# LOC101255143 – STI1/HOP DP domain-containing protein, Solanum lycopersicum [A0A3Q7EQ90]

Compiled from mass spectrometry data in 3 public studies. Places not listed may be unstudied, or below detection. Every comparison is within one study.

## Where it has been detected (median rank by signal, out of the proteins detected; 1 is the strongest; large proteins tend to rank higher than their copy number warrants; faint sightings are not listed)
  stamen; no. 370 of 2100 (1 study)
  leaf; no. 1300 of 2100 (1 study)

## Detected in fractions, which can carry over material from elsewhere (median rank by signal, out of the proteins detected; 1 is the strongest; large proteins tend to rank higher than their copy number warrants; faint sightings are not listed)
  phloem exudate; no. 150 of 1900 (1 study)